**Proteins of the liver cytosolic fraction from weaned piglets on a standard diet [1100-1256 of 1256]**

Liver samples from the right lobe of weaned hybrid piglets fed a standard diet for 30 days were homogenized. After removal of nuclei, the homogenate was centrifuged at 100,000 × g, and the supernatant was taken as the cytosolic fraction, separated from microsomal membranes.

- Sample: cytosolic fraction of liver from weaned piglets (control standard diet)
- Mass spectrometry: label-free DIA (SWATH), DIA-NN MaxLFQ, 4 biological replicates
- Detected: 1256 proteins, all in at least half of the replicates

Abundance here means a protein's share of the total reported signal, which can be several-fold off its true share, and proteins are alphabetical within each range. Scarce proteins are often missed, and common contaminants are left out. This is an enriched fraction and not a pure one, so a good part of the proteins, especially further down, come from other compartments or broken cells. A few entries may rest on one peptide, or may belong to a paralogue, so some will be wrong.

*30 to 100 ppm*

| Gene | Protein name |
| --- | --- |
| AAMP |  |
| ACSF3 |  |
| ADCY3 |  |
| ADRM1 |  |
| ADSL |  |
| AIMP2 |  |
| ALDH1B1 |  |
| ALDH3A2 |  |
| APPL1 |  |
| BASP1 |  |
| BSG |  |
| CAVIN1 |  |
| CD44 |  |
| CDC42EP4 |  |
| CLEC3B |  |
| CLINT1 |  |
| COL18A1 |  |
| COL6A3 |  |
| COPS5 |  |
| COPS6 |  |
| COQ9 |  |
| CPNE3 |  |
| CRAT |  |
| CUL5 |  |
| DDAH1 |  |
| DIAPH1 |  |
| DNPH1 |  |
| DUSP3 |  |
| DYNLL2 |  |
| EBF1 |  |
| EIF3E |  |
| EIF3M |  |
| EPB41L2 |  |
| ERH |  |
| ERP29 |  |
| F13A1 |  |
| F9 |  |
| FBXO6 |  |
| FERMT3 |  |
| FGB |  |
| FGD4 |  |
| FTH1 |  |
| GIMAP4 |  |
| GMPPA |  |
| GPS1 |  |
| H6PD |  |
| HADHB |  |
| HDAC10 |  |
| HMBS |  |
| HNRNPH3 |  |
| HP1BP3 |  |
| IDE |  |
| IPO7 |  |
| LGALS1 |  |
| LGALS3BP |  |
| LOC100515185 | Bile acid-CoA:amino acid N-acyltransferase |
| LOC106504547 | Serpin domain-containing protein |
| LOC110257570 | TRPM8 channel-associated factor 2-like |
| LRBA |  |
| LSM6 |  |
| MAN2C1 |  |
| MAOB |  |
| MAP3K12 |  |
| MAPK3 |  |
| MCEE |  |
| MOCS1 |  |
| MSH4 |  |
| MTARC2 |  |
| MTHFR |  |
| MX1 |  |
| MYCBP |  |
| NEK9 |  |
| NSF |  |
| NUDT2 |  |
| PCTP |  |
| PDCD6 |  |
| PDXP |  |
| PFKFB1 |  |
| PICALM |  |
| PLAA |  |
| PLIN5 |  |
| PPP5C |  |
| PRKCSH |  |
| PROC |  |
| PRPS1 |  |
| PSMD9 |  |
| PYCR1 |  |
| QKI |  |
| RO60 |  |
| RPL31 |  |
| RPRD1B |  |
| RPS11 |  |
| RPS20 |  |
| RPS3 |  |
| RTCA |  |
| RTCB |  |
| RUVBL1 |  |
| SEC16A |  |
| SEPHS1 |  |
| SERPINH1 |  |
| SF3B1 |  |
| SFPQ |  |
| SNX2 |  |
| SRM |  |
| SRP72 |  |
| SRPRA |  |
| SRSF3 |  |
| STRAP |  |
| SUGT1 |  |
| TARS3 |  |
| TBCB |  |
| TCEA1 |  |
| TDH |  |
| TERB1 |  |
| THNSL2 |  |
| TIPRL |  |
| TJP2 |  |
| TMSB10 |  |
| TRIM28 |  |
| TTPA |  |
| U2AF2 |  |
| UNC45A |  |
| UPF1 |  |
| USP14 |  |
| USP15 |  |
| USP9X |  |
| VIL1 |  |
| ZPR1 |  |

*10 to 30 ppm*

| Gene | Protein name |
| --- | --- |
| AGT |  |
| CKM |  |
| CLUH |  |
| ECPAS |  |
| EFTUD2 |  |
| EIF3D |  |
| EPB41 |  |
| FLII |  |
| IL1RN |  |
| INPP1 |  |
| IRF6 |  |
| JCHAIN |  |
| LOC102166944 | Metallothionein |
| MARCKS |  |
| NOLC1 |  |
| PAK2 |  |
| PRCP |  |
| PSMF1 |  |
| RALGPS1 |  |
| SERPINA3-2 |  |
| TJP1 |  |
| TXNDC5 |  |
| UBA2 |  |
| UBA6 |  |
| UBAP2L |  |
| UCHL3 |  |

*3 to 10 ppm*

| Gene name | Protein |
| --- | --- |
| EIF1 |  |
| LOC100155195 | Guanylate-binding protein 7 |
| NPEPL1 |  |